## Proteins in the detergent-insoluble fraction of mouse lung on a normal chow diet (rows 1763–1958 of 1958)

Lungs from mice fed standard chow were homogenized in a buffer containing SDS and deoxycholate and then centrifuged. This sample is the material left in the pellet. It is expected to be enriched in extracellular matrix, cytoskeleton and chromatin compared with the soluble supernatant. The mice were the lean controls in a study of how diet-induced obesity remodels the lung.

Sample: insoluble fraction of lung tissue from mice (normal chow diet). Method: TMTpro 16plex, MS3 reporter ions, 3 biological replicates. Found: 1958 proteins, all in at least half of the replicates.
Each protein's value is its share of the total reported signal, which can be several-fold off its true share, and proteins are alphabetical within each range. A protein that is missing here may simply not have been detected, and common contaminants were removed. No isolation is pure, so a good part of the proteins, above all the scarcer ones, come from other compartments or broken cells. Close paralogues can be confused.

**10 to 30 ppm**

• Abcc3
• Abhd11
• Arap1
• Atp13a1
• Clec10a
• Col15a1
• Commd9
• Efemp1
• Egfr
• Enpp4/Enpp7
• Exoc2
• FAM120A
• Gusb
• Gys1
• Hagh
• Hbq1b
• Hmgcl
• Huwe1
• Jagn1
• Mccc1
• Mettl26
• Mtch1
• Ndufs8
• Nit2
• Nup205
• Pcyox1
• Pdia5
• Pfas
• Ptpn12
• Ptrh2
• Rad23a
• Rbp4
• Reep6
• Rgcc
• Sec14l4
• Serpinf1
• Shmt2
• Slmap
• Smc2
• Sms
• Tfg
• Unc13d
• Wasl
• Xpnpep1

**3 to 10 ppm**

• Abcb1a/Abcb1b
• Abce1
• Adgrl2
• Afg3l2/Afg3l1/Ank2
• Ap3d1
• Arhgap45
• Atg16l1
• Atg3
• Atl2
• Bcl2l13
• Bpifb1
• C8b
• Ccar2
• Cdc42bpb
• Cdc42bpg
• Cdc5l
• Cdkn2c
• Clasp1
• Cmbl
• Cobll1
• Cops5
• Cops8
• Cpt2
• Csk
• Cstf3
• Ctnnbl1
• Cul2
• Cyb5r1
• Dock1
• Dysf
• Ecpas
• Enoph1
• Eppk1
• Erc1
• Ergic1
• Fam114a1
• Fis1
• Fkbp15
• Gaa
• Galm
• Gas6
• Gcn1
• Glul
• Gmps
• Gns
• Hnmt
• Hnrnpll
• Hs2st1
• Hsdl2
• Il6st
• Ilvbl
• Inpp5d
• Irgm1
• Itch
• Itm2b
• Itpr3
• Kif3b/Kif3a
• Lemd2
• Lgals3bp
• Lgals9
• Lgmn
• Lipa
• Lrba/Nbea
• Lrrc1
• Man2a1
• Map2k4
• Mlst8
• Mogs
• Mpc1
• Mpp2
• Mpp7
• Mta2/Mta3/Mta1
• Mybbp1a
• Myg1
• Myoz2
• Ncln
• Ndufb6
• Nedd4l
• Nfib/Nfic/Nfix/…
• Nfkb1
• Nr3c1
• Nt5c3a
• Nup133
• Nup155
• Oplah
• Oxsr1
• Pafah1b2
• Pald1
• Pdlim7
• Pls1
• Pnn
• Ppfibp1
• Ppic
• Prkab1
• Prkg1/Prkg2
• Prpsap2
• Psmb10
• Psmd9
• Psme3
• Raph1
• Relch
• Rimoc1
• Rras2
• Sbf1
• Sec24c
• Sel1l
• Sephs1
• Setd3
• Sf3a2
• Slc8a1
• Snw1
• Snx27
• Spag9
• Spata18
• Sptlc2
• Srpra
• Stat5b/Stat5a
• Stim1/Stim2
• Strn4
• Syne1
• Tbc1d10a
• Tbcd
• Tcof1
• Tollip
• Top1
• Ttll12
• Txnrd2
• U2surp
• Uba3
• Uba6
• Ufc1
• Ufl1
• Ugdh
• Usp7
• Vps37b
• Wdfy4
• Xpnpep2

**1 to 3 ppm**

• Acap2
• Ddrgk1
• Eps8l1
• Gpld1
• Mcm6
• Mlf1
• Mob4
• Mtor
• Pak4
• Sccpdh
• Son
• Stx6
• Tbc1d9b
• Washc5

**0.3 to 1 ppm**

• Gtf2i